**C4b-binding protein alpha chain (C4BPA) in Homo sapiens (entries 1 to 174 of 349)**

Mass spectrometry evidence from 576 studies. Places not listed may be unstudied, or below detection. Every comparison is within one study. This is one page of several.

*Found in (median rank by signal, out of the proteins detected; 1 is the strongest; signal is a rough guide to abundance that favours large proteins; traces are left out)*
• pleura | no. 75 of 5500 (1 study)
• intervertebral disc (Homo sapiens with Mycobacterium tuberculosis) | no. 48 of 1400 (1 study)
• surgical drain fluid | no. 55 of 1700 (1 study)
• drain fluid | no. 57 of 1500 (1 study)
• intervertebral disc | no. 60 of 1400 (1 study)
• mural thrombus | no. 71 of 1700 (1 study)
• wound fluid | no. 48 of 750 (1 study)
• aortic valve | no. 110 of 3800 (1 study)
• infected red blood cells (Plasmodium falciparum with Homo sapiens) | no. 85 of 1900 (1 study)
• thoracic aorta | no. 170 of 6800 (1 study)
• blood serum | no. 39 of 310 (37 studies, middle half 34 to 49)
• ECRF24 cells | no. 140 of 3300 (1 study)
• synovial membrane | no. 210 of 7000 (1 study)
• blood plasma (Homo sapiens with Severe acute respiratory syndrome coronavirus 2) | no. 48 of 290 (1 study)
• blood plasma | no. 52 of 320 (78 studies, middle half 41 to 65)
• exhaled breath condensate | no. 50 of 270 (1 study)
• lymph node perfusate | no. 120 of 1500 (1 study)
• synovial fluid | no. 58 of 310 (3 studies, 54 to 95)
• feces (microbial community with Homo sapiens) | no. 140 of 1600 (1 study)
• bile | no. 160 of 2000 (2 studies, 130 to 190)
• meninges | no. 200 of 2800 (2 studies, 93 to 300)
• exhaled breath condensate (Homo sapiens with Mycobacterium tuberculosis) | no. 60 of 240 (1 study)
• femoral artery | no. 230 of 3600 (1 study)
• sonicate fluid | no. 170 of 1900 (2 studies, 100 to 240)
• metastatic pancreatic ductal adenocarcinoma tumor | no. 340 of 7000 (1 study)
• thrombus | no. 170 of 1800 (2 studies, 80 to 260)
• abdominal aorta | no. 100 of 600 (1 study)
• seroma fluid | no. 60 of 210 (1 study)
• liver metastasis | no. 360 of 7000 (1 study)
• platelet-rich fibrin | no. 62 of 180 (1 study)
• cerebrospinal fluid (Homo sapiens with Streptococcus pneumoniae) | no. 59 of 160 (1 study)
• nasal mucosa | no. 290 of 4000 (1 study)
• skull | no. 310 of 4200 (2 studies, 140 to 480)
• ocular surface | no. 190 of 1600 (1 study)
• carotid atherosclerotic plaque | no. 270 of 3000 (2 studies, 81 to 460)
• carotid artery | no. 190 of 1300 (2 studies, 160 to 210)
• follicular fluid | no. 170 of 980 (1 study)
• nasal secretions | no. 200 of 1400 (1 study)
• dermis | no. 230 of 1800 (2 studies, 210 to 250)
• cord blood plasma | no. 68 of 150 (1 study)
• pancreatic tumor | no. 410 of 5100 (4 studies, 330 to 460)
• blood | no. 180 of 950 (3 studies, 160 to 220)
• craniopharyngioma | no. 350 of 3600 (1 study)
• trigeminal ganglion | no. 290 of 2300 (1 study)
• gingival crevicular fluid (Homo sapiens with microbial community) | no. 330 of 2500 (1 study)
• lymph | no. 110 of 250 (1 study)
• intermediate monocytes | no. 450 of 4100 (1 study)
• feces | no. 180 of 610 (1 study)
• bronchoalveolar lavage fluid (Homo sapiens with Severe acute respiratory syndrome coronavirus 2) | no. 190 of 720 (1 study)
• decidua | no. 310 of 1900 (1 study)
• ovarian tumor | no. 620 of 7300 (3 studies, 540 to 1100)
• bronchoalveolar lavage fluid | no. 310 of 1800 (5 studies, 140 to 800)
• ovarian carcinoma | no. 490 of 4400 (1 study)
• glomerulus | no. 320 of 1800 (5 studies, 130 to 920)
• metastatic tumor | no. 350 of 2100 (1 study)
• pancreatic tumor stroma | no. 340 of 1900 (1 study)
• head and neck squamous cell carcinoma tumor | no. 770 of 9200 (1 study)
• coronary artery | no. 240 of 880 (1 study)
• glomeruli | no. 260 of 1000 (4 studies, 120 to 360)
• uterine fluid | no. 430 of 2400 (1 study)
• sural nerve | no. 270 of 920 (1 study)
• saliva (microbial community with Homo sapiens) | no. 300 of 1100 (1 study)
• melanoma | no. 720 of 6100 (2 studies, 490 to 940)
• breast | no. 450 of 2300 (6 studies, 260 to 880)
• skin | no. 560 of 3200 (12 studies, middle half 430 to 660)
• naive T cells | no. 730 of 5400 (1 study)
• skull bone marrow | no. 660 of 4300 (1 study)
• cerebrospinal fluid | no. 290 of 820 (22 studies, middle half 200 to 430)
• articular cartilage | no. 610 of 3800 (2 studies, 340 to 890)
• olfactory mucosa | no. 580 of 3300 (1 study)
• medulloblastoma tumor | no. 940 of 8300 (1 study)
• chorionic villi | no. 400 of 1500 (1 study)
• breast milk | no. 220 of 460 (1 study)
• colon submucosa/wall | no. 570 of 3000 (1 study)
• gingival crevicular fluid | no. 310 of 880 (1 study)
• subcutaneous adipose tissue | no. 680 of 3900 (3 studies, 460 to 1900)
• lung tumor | no. 760 of 4700 (5 studies, 440 to 1000)
• lung | no. 640 of 3200 (10 studies, middle half 290 to 850)
• vertebra | no. 860 of 5700 (1 study)
• meningioma | no. 380 of 1100 (1 study)
• pelvis | no. 860 of 5400 (1 study)
• saliva | no. 330 of 770 (5 studies, 240 to 530)
• left ventricle myocardium | no. 640 of 2800 (1 study)
• embryo | no. 420 of 1200 (1 study)
• adrenal gland | no. 980 of 6300 (3 studies, 510 to 2000)
• lung adenocarcinoma | no. 870 of 4800 (2 studies, 620 to 1100)
• mammary gland | no. 380 of 950 (1 study)
• infrarenal aorta | no. 610 of 2300 (1 study)
• arterial media | no. 330 of 670 (1 study)
• occipital artery | no. 860 of 4200 (1 study)
• colon mucosa | no. 810 of 3700 (4 studies, 680 to 920)
• kidney tubulointerstitium | no. 1100 of 6800 (1 study)
• urinary bladder | no. 750 of 3100 (2 studies, 710 to 780)
• uterosacral ligament | no. 400 of 870 (1 study)
• liver | no. 940 of 4700 (19 studies, middle half 670 to 1500)
• visceral adipose tissue | no. 670 of 2400 (2 studies, 580 to 760)
• left atrium | no. 1000 of 5300 (1 study)
• liver spheroids | no. 850 of 3700 (2 studies, 750 to 940)
• mitral valve | no. 600 of 1900 (2 studies, 200 to 1000)
• maternal-fetal contact region | no. 490 of 1200 (1 study)
• cerebral thrombus | no. 320 of 530 (1 study)
• temporal lobe | no. 870 of 3800 (1 study)
• sputum | no. 560 of 1500 (2 studies, 99 to 1000)
• oral squamous cell carcinoma | no. 980 of 4600 (1 study)
• mature scar | no. 560 of 1400 (1 study)
• medulloblastoma | no. 1300 of 7700 (2 studies, 910 to 1800)
• vertebral bone marrow | no. 430 of 760 (1 study)
• tear fluid | no. 760 of 2400 (7 studies, 220 to 940)
• lung alveoli | no. 650 of 1700 (1 study)
• aortic smooth muscle cells | no. 1200 of 5300 (1 study)
• colorectal tumor | no. 1000 of 4000 (5 studies, 870 to 1100)
• leukocytes | no. 480 of 880 (1 study)
• fibroblastic foci | no. 730 of 2000 (2 studies, 650 to 820)
• macrophages | no. 1000 of 3900 (1 study)
• high-grade glioma | no. 970 of 3500 (2 studies, 820 to 1100)
• right atrial appendage | no. 1000 of 3900 (1 study)
• anterior lens capsule | no. 1200 of 5500 (1 study)
• left atrial appendage | no. 790 of 2200 (1 study)
• heart left ventricle | no. 1300 of 5500 (3 studies, 980 to 3000)
• paraganglioma | no. 1000 of 3500 (1 study)
• temporal artery | no. 1100 of 4200 (1 study)
• right atrium | no. 1300 of 5200 (2 studies)
• appendix | no. 810 of 2000 (1 study)
• lymph node | no. 810 of 2000 (1 study)
• urine | no. 640 of 1200 (2 studies, 140 to 1100)
• red blood cells | no. 570 of 930 (1 study)
• colon | no. 1200 of 4400 (7 studies, 90 to 3000)
• myocardium | no. 1000 of 2800 (1 study)
• glioblastoma | no. 850 of 2000 (4 studies, 730 to 1200)
• thyroid | no. 870 of 2000 (2 studies, 520 to 1200)
• kidney | no. 1200 of 3900 (5 studies, 120 to 3000)
• esophagus | no. 1200 of 4000 (4 studies, 850 to 1500)
• heart | no. 1300 of 4300 (2 studies, 1000 to 1600)
• mature monocyte-derived dendritic cells (Homo sapiens with human herpesvirus 1) | no. 1200 of 3800 (1 study)
• tear fluid and conjunctival cells | no. 660 of 1100 (1 study)
• ovary | no. 1300 of 3600 (2 studies, 780 to 1700)
• dermal interstitial fluid | no. 750 of 1300 (1 study)
• bile duct | no. 1100 of 2800 (2 studies, 390 to 1800)
• hepatocyte spheroids | no. 1200 of 3200 (3 studies, 1100 to 1400)
• outer annulus fibrosus | no. 830 of 1500 (1 study)
• ileum | no. 1300 of 3500 (1 study)
• platelets | no. 1200 of 3300 (4 studies, 820 to 2000)
• tonsil | no. 1300 of 3600 (2 studies, 480 to 2100)
• pancreatic stroma | no. 990 of 2000 (1 study)
• HUVEC | no. 1600 of 5400 (2 studies, 270 to 3000)
• pancreas | no. 1800 of 6400 (2 studies, 1700 to 1900)
• tumor | no. 1800 of 6200 (1 study)
• monocyte-derived mature dendritic cells (Homo sapiens with Human alphaherpesvirus 1) | no. 1400 of 3900 (1 study)
• skeletal muscle | no. 1300 of 3100 (8 studies, middle half 730 to 1800)
• breast tumor | no. 1400 of 3700 (6 studies, 750 to 1900)
• pancreatic neuroendocrine neoplasm | no. 1900 of 7000 (1 study)
• exocrine pancreas parenchyma | no. 1800 of 5900 (1 study)
• anus | no. 1200 of 2600 (1 study)
• adrenal medulla | no. 1200 of 2400 (1 study)
• primary hepatocytes | no. 1700 of 5400 (2 studies, 1100 to 2400)
• amniotic fluid | no. 1000 of 1800 (1 study)
• pancreatic tumor epithelium | no. 1400 of 3200 (1 study)
• skeletal muscle fibers | no. 1100 of 2000 (2 studies, 980 to 1200)
• mature monocyte-derived dendritic cells | no. 1500 of 3800 (1 study)
• Burkitt lymphoma tumor | no. 1700 of 4900 (1 study)
• TEX cells | no. 2000 of 6800 (1 study)
• hepatocytes | no. 1500 of 3500 (7 studies, 640 to 1900)
• thyroid gland | no. 1600 of 4100 (2 studies, 1200 to 2000)
• muscle-tendon tissue | no. 1400 of 3000 (1 study)
• kidney cortex | no. 1700 of 4600 (2 studies, 1400 to 2100)
• cortical organoids | no. 1900 of 4900 (1 study)
• CA1 region of hippocampus | no. 2000 of 5300 (1 study)
• prostate | no. 1400 of 2500 (2 studies, 1100 to 1600)
• left ventricle | no. 2100 of 5600 (4 studies, 1600 to 3800)
• HEL cells | no. 2000 of 5500 (1 study)
• cerebellum | no. 1700 of 3800 (2 studies, 890 to 2500)
• monocyte-derived mature dendritic cells | no. 1700 of 3900 (1 study)
• neutrophils | no. 2000 of 5000 (1 study)
• epithelium overlying fibroblastic foci | no. 1400 of 2500 (1 study)